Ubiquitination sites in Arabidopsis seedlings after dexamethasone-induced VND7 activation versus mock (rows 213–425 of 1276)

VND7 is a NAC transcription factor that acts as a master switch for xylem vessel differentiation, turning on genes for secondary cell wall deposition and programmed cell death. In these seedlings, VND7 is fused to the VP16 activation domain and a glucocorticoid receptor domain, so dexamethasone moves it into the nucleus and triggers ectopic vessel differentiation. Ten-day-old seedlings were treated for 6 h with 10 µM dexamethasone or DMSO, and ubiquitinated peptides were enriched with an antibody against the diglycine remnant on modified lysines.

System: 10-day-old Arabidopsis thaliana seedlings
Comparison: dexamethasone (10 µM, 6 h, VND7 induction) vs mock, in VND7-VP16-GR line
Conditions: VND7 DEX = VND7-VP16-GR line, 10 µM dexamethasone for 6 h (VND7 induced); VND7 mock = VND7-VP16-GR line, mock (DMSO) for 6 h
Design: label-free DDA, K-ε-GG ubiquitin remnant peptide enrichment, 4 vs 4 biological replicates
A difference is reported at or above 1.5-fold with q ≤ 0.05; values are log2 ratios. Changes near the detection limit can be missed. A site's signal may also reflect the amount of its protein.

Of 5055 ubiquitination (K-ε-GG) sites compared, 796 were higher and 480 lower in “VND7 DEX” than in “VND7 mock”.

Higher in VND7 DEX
TMN12 K414, Transmembrane 9 superfamily member 12 [F4JRE0]: +2.5, 2/2 agree
At4g34950 K269, Major facilitator superfamily protein [AT4G34950]: +2.5, 4/4 agree
CYP71B13 K87, Cytochrome P450 71B13 [P58050]: +2.4, 4/4 agree
At1g64950 K424, cytochrome P450, family 87, subfamily A, polypeptide 6 [AT1G64950]: +2.4, 4/4 agree
ACT K354, Agmatine coumaroyltransferase [Q9FNP9]: +2.4, 4/4 agree
At3g57070 K141, Glutaredoxin family protein [AT3G57070]: +2.4, 4/4 agree
PXG4 K99, Probable peroxygenase 4 [Q9CAB7]: +2.4, 4/4 agree
SAP3 K102, Zinc finger A20 and AN1 domain-containing stress-associated protein 3 [Q9ZNU9]: +2.4, 2/2 agree
CYP73A5 K64, Trans-cinnamate 4-monooxygenase [P92994]: +2.4, 3/3 agree
At5g12310 K234, RING/U-box superfamily protein [AT5G12310]: +2.4, 4/4 agree
AT5G50460.1 K31, secE/sec61-gamma protein transport protein: +2.4, 4/4 agree
PVA41 K226, Vesicle-associated protein 4-1 [Q1ECE0]: +2.3, 4/4 agree
At1g13470 K48, Protein of unknown function (DUF1262) [AT1G13470]: +2.3, 4/4 agree
ACLA-1 K331, ATP-citrate synthase alpha chain protein 1 [Q9SGY2]: +2.3, 4/4 agree
At1g56110 K488, homolog of nucleolar protein NOP56 [AT1G56110]: +2.2, 4/4 agree
NBR1 K333, Protein NBR1 homolog [Q9SB64]: +2.2, 4/4 agree
ACT K373, Agmatine coumaroyltransferase [Q9FNP9]: +2.2, 2/2 agree
KIN4A K467, Kinesin-like protein KIN-4A [Q8GS71]: +2.2, 4/4 agree
At3g27230 K7, S-adenosyl-L-methionine-dependent methyltransferases superfamily protein [AT3G27230]: +2.2, 4/4 agree
ABCB9 K478, ABC transporter B family member 9 [Q9M0M2]: +2.1, 3/3 agree
At1g72800 K150, RNA-binding (RRM/RBD/RNP motifs) family protein [AT1G72800]: +2.1, 4/4 agree
At4g34450 K118, Coatomer subunit gamma [Q0WW26]: +2.1, 4/4 agree
HDT2 K217, Histone deacetylase HDT2 [Q56WH4]: +2.1, 4/4 agree
UPL2 K2016, E3 ubiquitin-protein ligase UPL2 [Q8H0T4]: +2.1, 3/3 agree
At5g13100 K280, unknown protein [AT5G13100]: +2.1, 4/4 agree
At4g30600 K26, signal recognition particle receptor alpha subunit family protein [AT4G30600]: +2.1, 4/4 agree
At4g34950 K65, Major facilitator superfamily protein [AT4G34950]: +2.0, 4/4 agree
At1g17620 K11, Late embryogenesis abundant (LEA) hydroxyproline-rich glycoprotein family [AT1G17620]: +2.0, 4/4 agree
At5g11000 K286, Plant protein of unknown function (DUF868) [AT5G11000]: +2.0, 4/4 agree
At1g56110 K498, homolog of nucleolar protein NOP56 [AT1G56110]: +2.0, 4/4 agree
At4g24805 K2, S-adenosyl-L-methionine-dependent methyltransferases superfamily protein [AT4G24805]: +2.0, 4/4 agree
AP2M K43, AP-2 complex subunit mu [O23140]: +2.0, 4/4 agree
IQD31 K449, Protein IQ-DOMAIN 31 [Q8L4D8]: +2.0, 4/4 agree
At5g13810 K101, Glutaredoxin family protein [AT5G13810]: +2.0, 2/2 agree
At3g04470 K623, Ankyrin repeat family protein [AT3G04470]: +2.0, 4/4 agree
At1g13470 K279, Protein of unknown function (DUF1262) [AT1G13470]: +2.0, 3/3 agree
RFI2 K5, E3 ubiquitin-protein ligase RFI2 [O82239]: +2.0, 4/4 agree
At4g31480 K579, Coatomer subunit beta-1 [Q9SV21]: +2.0, 4/4 agree
At5g48500 K82, unknown protein [AT5G48500]: +2.0, 2/2 agree
CYP73A5 K63, Trans-cinnamate 4-monooxygenase [P92994]: +2.0, 3/3 agree
At2g19880 K169, Nucleotide-diphospho-sugar transferases superfamily protein [AT2G19880]: +2.0, 3/3 agree
HDT3 K256, Histone deacetylase HDT3 [Q9LZR5]: +2.0, 4/4 agree
KIN7E K182, Kinesin-like protein KIN-7E [F4IGL2]: +1.9, 2/2 agree
At1g75280 K128, Isoflavone reductase homolog P3 [P52577]: +1.9, 4/4 agree
NCL K191, Sodium/calcium exchanger NCL [Q8L636]: +1.9, 4/4 agree
At1g01070 K362, WAT1-related protein At1g01070 [Q5XEZ0]: +1.9, 4/4 agree
LSM4 K48, Sm-like protein LSM4 [F4K4E3]: +1.9, 3/3 agree
At5g12350 K463, Regulator of chromosome condensation (RCC1) family with FYVE zinc finger domain [AT5G12350]: +1.9, 3/3 agree
At5g20190 K82, Tetratricopeptide repeat (TPR)-like superfamily protein [AT5G20190]: +1.9, 3/3 agree
CYP73A5 K412, Trans-cinnamate 4-monooxygenase [P92994]: +1.9, 3/3 agree
ACLB-1 K322, ATP-citrate synthase beta chain protein 1 [Q9C522]: +1.9, 3/3 agree
AVP1 K715, Pyrophosphate-energized vacuolar membrane proton pump 1 [P31414]: +1.9, 4/4 agree
At2g37110 K30, PLAC8 family protein [AT2G37110]: +1.9, 4/4 agree
CYP72A15 K72, Cytochrome P450 72A15 [Q9LUC5]: +1.9, 4/4 agree
ACLB-1 K100, ATP-citrate synthase beta chain protein 1 [Q9C522]: +1.8, 3/3 agree
SYP123 K192, Syntaxin-123 [Q9ZQZ8]: +1.8, 4/4 agree
CYP89A9 K421, Cytochrome P450 89A9 [Q9SRQ1]: +1.8, 4/4 agree
ABCC14 K1405, ABC transporter C family member 14 [Q9LZJ5]: +1.8, 4/4 agree
At5g55860 K270, WEB family protein At5g55860 [Q9LVQ4]: +1.8, 4/4 agree
At1g61350 K457, ARM repeat superfamily protein [AT1G61350]: +1.8, 4/4 agree

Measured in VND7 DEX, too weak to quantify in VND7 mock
AT3G46890.1 K71, BEST Arabidopsis thaliana protein match is: maternal effect embryo arrest 60 (TAIR:AT5G05950.1): 4/4 replicates
CESA4 K591, Cellulose synthase A catalytic subunit 4 [UDP-forming] [Q84JA6]: 4/4 replicates
ESK1 K92, Xylan O-acetyltransferase 1 [Q9LY46]: 4/4 replicates
CESA4 K447, Cellulose synthase A catalytic subunit 4 [UDP-forming] [Q84JA6]: 4/4 replicates
TMN4 K425, Transmembrane 9 superfamily member 4 [Q9FHT4]: 4/4 replicates
IRX12 K210, Laccase-4 [O80434]: 4/4 replicates
At1g63300 K159, Myosin heavy chain-related protein [AT1G63300]: 4/4 replicates
NAC001 K354, NAC domain-containing protein 1 [Q0WV96]: 4/4 replicates
At1g70500 K382, Pectin lyase-like superfamily protein [AT1G70500]: 4/4 replicates
CESA8 K587, Cellulose synthase A catalytic subunit 8 [UDP-forming] [Q8LPK5]: 4/4 replicates
CESA4 K403, Cellulose synthase A catalytic subunit 4 [UDP-forming] [Q84JA6]: 4/4 replicates
At2g25520 K320 and/or K321, Probable sugar phosphate/phosphate translocator At2g25520 [Q9SKJ7]: 4/4 replicates
At5g60720 K337, Protein of unknown function, DUF547 [AT5G60720]: 4/4 replicates
ASK7 K77, SKP1-like protein 7 [Q9LSY0]: 4/4 replicates
RABD2B K182, Ras-related protein RABD2b [Q9FPJ4]: 4/4 replicates
RWA4 K41, Protein REDUCED WALL ACETYLATION 4 [Q9FXG3]: 4/4 replicates
At4g26580 K270, RING/U-box superfamily protein [AT4G26580]: 4/4 replicates
RWA1 K509, Protein REDUCED WALL ACETYLATION 1 [Q8L7C8]: 4/4 replicates
At1g23460 K382, Pectin lyase-like superfamily protein [AT1G23460]: 4/4 replicates
GUX1 K387, UDP-glucuronate:xylan alpha-glucuronosyltransferase 1 [Q9LSB1]: 4/4 replicates
CESA8 K511, Cellulose synthase A catalytic subunit 8 [UDP-forming] [Q8LPK5]: 4/4 replicates
XCP2 K140, Cysteine protease XCP2 [Q9LM66]: 4/4 replicates
At1g72800 K6, RNA-binding (RRM/RBD/RNP motifs) family protein [AT1G72800]: 4/4 replicates
At1g09890 K314, Rhamnogalacturonate lyase family protein [AT1G09890]: 4/4 replicates
PER66 K109 and/or K112, Peroxidase 66 [Q9LT91]: 4/4 replicates
At1g72800 K22, RNA-binding (RRM/RBD/RNP motifs) family protein [AT1G72800]: 4/4 replicates
CESA4 K1043, Cellulose synthase A catalytic subunit 4 [UDP-forming] [Q84JA6]: 4/4 replicates
At1g23460 K163, Pectin lyase-like superfamily protein [AT1G23460]: 4/4 replicates
At1g72800 K73, RNA-binding (RRM/RBD/RNP motifs) family protein [AT1G72800]: 4/4 replicates
At1g56110 K161, homolog of nucleolar protein NOP56 [AT1G56110]: 4/4 replicates
At1g63300 K53, Myosin heavy chain-related protein [AT1G63300]: 4/4 replicates
CYP71B13 K402, Cytochrome P450 71B13 [P58050]: 4/4 replicates
CESA7 K1021, Cellulose synthase A catalytic subunit 7 [UDP-forming] [Q9SWW6]: 4/4 replicates
At1g09890 K334, Rhamnogalacturonate lyase family protein [AT1G09890]: 4/4 replicates
At5g60720 K656, Protein of unknown function, DUF547 [AT5G60720]: 4/4 replicates
CESA8 K72, Cellulose synthase A catalytic subunit 8 [UDP-forming] [Q8LPK5]: 4/4 replicates
At3g51220 K119, WEB family protein At3g51220 [Q9SD24]: 4/4 replicates
AT1G58070.1 K185, unknown protein: 4/4 replicates
At5g60720 K263, Protein of unknown function, DUF547 [AT5G60720]: 4/4 replicates
CESA4 K677, Cellulose synthase A catalytic subunit 4 [UDP-forming] [Q84JA6]: 4/4 replicates
XYN3 K687, Endo-1,4-beta-xylanase 3 [F4JG10]: 4/4 replicates
UXS3 K177, UDP-glucuronic acid decarboxylase 3 [Q9FIE8]: 4/4 replicates
VHA-a1 K518, V-type proton ATPase subunit a1 [Q8RWZ7]: 4/4 replicates
At1g63300 K690, Myosin heavy chain-related protein [AT1G63300]: 4/4 replicates
RPS17C K19, Small ribosomal subunit protein eS17x [Q9SQZ1]: 4/4 replicates
DIM K484, Delta(24)-sterol reductase [Q39085]: 4/4 replicates
At4g39320 K80, microtubule-associated protein-related [AT4G39320]: 4/4 replicates
ASD1 K392, Alpha-L-arabinofuranosidase 1 [Q9SG80]: 4/4 replicates
XCP1 K326, Cysteine protease XCP1 [O65493]: 4/4 replicates
At1g75400 K382, RING/U-box superfamily protein [AT1G75400]: 4/4 replicates
CESA7 K413, Cellulose synthase A catalytic subunit 7 [UDP-forming] [Q9SWW6]: 4/4 replicates
CESA8 K576, Cellulose synthase A catalytic subunit 8 [UDP-forming] [Q8LPK5]: 4/4 replicates
AT1G47410.2 K80, unknown protein: 4/4 replicates
CESA8 K359, Cellulose synthase A catalytic subunit 8 [UDP-forming] [Q8LPK5]: 4/4 replicates
CESA4 K158, Cellulose synthase A catalytic subunit 4 [UDP-forming] [Q84JA6]: 4/4 replicates
XCP2 K68, Cysteine protease XCP2 [Q9LM66]: 4/4 replicates
At5g61970 K193, signal recognition particle-related / SRP-related [AT5G61970]: 4/4 replicates
ALDH3H1 K199, Aldehyde dehydrogenase family 3 member H1 [Q70DU8]: 4/4 replicates
BIP1 K87, Heat shock 70 kDa protein BIP1 [Q9LKR3]: 4/4 replicates
FH11 K62, Formin-like protein 11 [Q9MA60]: 4/4 replicates
At1g70500 K27, Pectin lyase-like superfamily protein [AT1G70500]: 4/4 replicates

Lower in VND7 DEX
TMK3 K812, Receptor-like kinase TMK3 [Q9SIT1]: -1.6, 4/4 agree
CLH1 K301, Chlorophyllase-1 [O22527]: -1.6, 4/4 agree
NIT1 K336, Nitrilase 1 [P32961]: -1.6, 4/4 agree
UBA1 K407, Ubiquitin-activating enzyme E1 1 [P93028]: -1.6, 4/4 agree
HR4 K84, RPW8-like protein 4 [Q9SCS6]: -1.6, 3/3 agree
CUT1 K496, 3-ketoacyl-CoA synthase 6 [Q9XF43]: -1.5, 2/2 agree
At5g16040 K77, Regulator of chromosome condensation (RCC1) family protein [AT5G16040]: -1.5, 2/2 agree
SUC1 K262, Sucrose transport protein SUC1 [Q39232]: -1.5, 4/4 agree
CORI3 K124, Cystine lyase CORI3 [Q9SUR6]: -1.5, 2/2 agree
DTX37 K500, Protein DETOXIFICATION 37 [O80695]: -1.5, 3/3 agree
ETG1 K146, Mini-chromosome maintenance complex-binding protein [Q501D5]: -1.5, 2/2 agree
TPS7 K380, Probable alpha,alpha-trehalose-phosphate synthase [UDP-forming] 7 [Q9LMI0]: -1.5, 3/3 agree
At5g65660 K127, Uncharacterized protein At5g65660 [Q9LSK9]: -1.5, 4/4 agree
TSN1 K110, Ribonuclease TUDOR 1 [Q8VZG7]: -1.5, 4/4 agree
ASN2 K504, Asparagine synthetase [glutamine-hydrolyzing] 2 [Q9LV77]: -1.5, 4/4 agree
TMK1 K746, Receptor protein kinase TMK1 [P43298]: -1.5, 2/2 agree
CHUP1 K159, Protein CHUP1, chloroplastic [Q9LI74]: -1.5, 3/3 agree
At3g01560 K192, Protein of unknown function (DUF1421) [AT3G01560]: -1.5, 3/3 agree
NMT3 K390, Phosphoethanolamine N-methyltransferase 3 [Q9C6B9]: -1.4, 3/3 agree
HST K239, Shikimate O-hydroxycinnamoyltransferase [Q9FI78]: -1.4, 4/4 agree
EARLI1 K160, Lipid transfer protein EARLI 1 [Q39176]: -1.4, 2/2 agree
CAND1 K224, Cullin-associated NEDD8-dissociated protein 1 [Q8L5Y6]: -1.4, 2/2 agree
PRP19A K466, Pre-mRNA-processing factor 19 homolog 1 [Q94BR4]: -1.4, 2/2 agree
MSRB9 K17, Peptide methionine sulfoxide reductase B9 [Q84JT6]: -1.4, 4/4 agree
PPC2 K933, Phosphoenolpyruvate carboxylase 2 [Q5GM68]: -1.4, 4/4 agree
PPC2 K627, Phosphoenolpyruvate carboxylase 2 [Q5GM68]: -1.4, 4/4 agree
AT3G18035.1 K389, winged-helix DNA-binding transcription factor family protein: -1.4, 3/3 agree
ABCG36 K441, ABC transporter G family member 36 [Q9XIE2]: -1.4, 4/4 agree
AT3G53750.1 K193, actin 3: -1.4, 4/4 agree
DGK7 K187, Diacylglycerol kinase 7 [F4JQ95]: -1.4, 3/3 agree
SPDSYN1 K302, Spermidine synthase 1 [Q9ZUB3]: -1.4, 4/4 agree
HR4 K149, RPW8-like protein 4 [Q9SCS6]: -1.4, 4/4 agree
TIR K122, Toll/interleukin-1 receptor-like protein [Q9SSN3]: -1.4, 2/2 agree
RPS17C K72, Small ribosomal subunit protein eS17x [Q9SQZ1]: -1.4, 4/4 agree
At5g51560 K620, Leucine-rich repeat protein kinase family protein [AT5G51560]: -1.4, 2/2 agree
HACL K215, 2-hydroxyacyl-CoA lyase [Q9LF46]: -1.4, 4/4 agree
SUC1 K175, Sucrose transport protein SUC1 [Q39232]: -1.4, 4/4 agree
ACT7 K193, Actin-7 [P53492]: -1.4, 4/4 agree
GPAT8 K463, Probable glycerol-3-phosphate acyltransferase 8 [Q5XF03]: -1.4, 2/2 agree
4CL1 K335, 4-coumarate--CoA ligase 1 [Q42524]: -1.4, 4/4 agree
OASA1 K59, Cysteine synthase 1 [P47998]: -1.3, 3/3 agree
AT1G70490.3 K142, Ras-related small GTP-binding family protein: -1.3, 4/4 agree
ABCG36 K88, ABC transporter G family member 36 [Q9XIE2]: -1.3, 4/4 agree
NIA2 K322, Nitrate reductase [NADH] 2 [P11035]: -1.3, 4/4 agree
TMK3 K623, Receptor-like kinase TMK3 [Q9SIT1]: -1.3, 2/2 agree
MS1 K588, 5-methyltetrahydropteroyltriglutamate--homocysteine methyltransferase 1 [O50008]: -1.3, 4/4 agree
OXP1 K599, 5-oxoprolinase 1 [Q9FIZ7]: -1.3, 4/4 agree
UBA1 K120, Ubiquitin-activating enzyme E1 1 [P93028]: -1.3, 2/2 agree
PAL2 K22, Phenylalanine ammonia-lyase 2 [P45724]: -1.3, 2/2 agree
AKT2 K573, Potassium channel AKT2/3 [Q38898]: -1.3, 3/3 agree
At5g23110 K835, Zinc finger, C3HC4 type (RING finger) family protein [AT5G23110]: -1.3, 3/3 agree
NIA2 K662, Nitrate reductase [NADH] 2 [P11035]: -1.3, 3/3 agree
CTIMC K21, Triosephosphate isomerase, cytosolic [P48491]: -1.3, 4/4 agree
PAL2 K236, Phenylalanine ammonia-lyase 2 [P45724]: -1.3, 4/4 agree
ABCG19 K356, ABC transporter G family member 19 [Q9M3D6]: -1.3, 4/4 agree
MSRB9 K18, Peptide methionine sulfoxide reductase B9 [Q84JT6]: -1.3, 3/3 agree
PDX13 K20, Pyridoxal 5'-phosphate synthase subunit PDX1.3 [Q8L940]: -1.3, 4/4 agree
TMK3 K601, Receptor-like kinase TMK3 [Q9SIT1]: -1.3, 3/3 agree
At2g32870 K274, TRAF-like family protein [AT2G32870]: -1.2, 3/3 agree
GPX6 K193, Probable phospholipid hydroperoxide glutathione peroxidase 6, mitochondrial [O48646]: -1.2, 4/4 agree

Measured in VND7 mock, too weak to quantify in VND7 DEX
At5g28840 K346, GDP-mannose 3,5-epimerase [Q93VR3]: 4/4 replicates
At5g48690 K88, UBA domain-containing protein [AT5G48690]: 4/4 replicates
GSTU19 K187, Glutathione S-transferase U19 [Q9ZRW8]: 4/4 replicates
At4g13720 K7, Inosine triphosphate pyrophosphatase [Q8L968]: 4/4 replicates
NIA1 K123, Nitrate reductase [NADH] 1 [P11832]: 4/4 replicates
NAI2 K280, TSA1-like protein [Q9LSB4]: 4/4 replicates
NHL6 K39, NDR1/HIN1-like protein 6 [Q8LD98]: 4/4 replicates
RPS5A K20, Small ribosomal subunit protein uS7z [Q9ZUT9]: 4/4 replicates
DMT1 K334, DNA (cytosine-5)-methyltransferase 1 [P34881]: 4/4 replicates
TOC159 K338, Translocase of chloroplast 159, chloroplastic [O81283]: 4/4 replicates
HIPP05 K179, Heavy metal-associated isoprenylated plant protein 5 [Q9SJL2]: 4/4 replicates
PPC2 K560, Phosphoenolpyruvate carboxylase 2 [Q5GM68]: 4/4 replicates
SAE2 K11, SUMO-activating enzyme subunit 2 [Q9SJT1]: 4/4 replicates
At1g44800 K336, WAT1-related protein At1g44800 [Q9LPF1]: 4/4 replicates
PIP2-1 K276, Aquaporin PIP2-1 [P43286]: 4/4 replicates
At3g28040 K780, Probably inactive leucine-rich repeat receptor-like protein kinase At3g28040 [Q9LRT1]: 4/4 replicates
At1g18270 K250, ketose-bisphosphate aldolase class-II family protein [AT1G18270]: 4/4 replicates
BETAB-AD K29, Beta-adaptin-like protein B [Q9SUS3]: 4/4 replicates
RABD1 K55, Ras-related protein RABD1 [Q9ZRE2]: 4/4 replicates
SP1 K266, E3 ubiquitin-protein ligase SP1 [Q8L7N4]: 4/4 replicates
At4g39955 K227, alpha/beta-Hydrolases superfamily protein [AT4G39955]: 4/4 replicates
CRK22 K371, Cysteine-rich receptor-like protein kinase 22 [Q6NQ87]: 4/4 replicates
HSP15.4 K78, 15.4 kDa class V heat shock protein [O49710]: 4/4 replicates
At2g46560 K2513, transducin family protein / WD-40 repeat family protein [AT2G46560]: 4/4 replicates
DDB1A K819, DNA damage-binding protein 1a [Q9M0V3]: 4/4 replicates
At5g14720 K7, Protein kinase superfamily protein [AT5G14720]: 4/4 replicates
NIA1 K842, Nitrate reductase [NADH] 1 [P11832]: 4/4 replicates
ADC2 K88, Arginine decarboxylase 2 [O23141]: 4/4 replicates
CRK22 K355, Cysteine-rich receptor-like protein kinase 22 [Q6NQ87]: 4/4 replicates
At5g24210 K135, alpha/beta-Hydrolases superfamily protein [AT5G24210]: 4/4 replicates
At4g15390 K216, HXXXD-type acyl-transferase family protein [AT4G15390]: 4/4 replicates
MBD10 K334, Methyl-CpG-binding domain-containing protein 10 [Q9XI36]: 4/4 replicates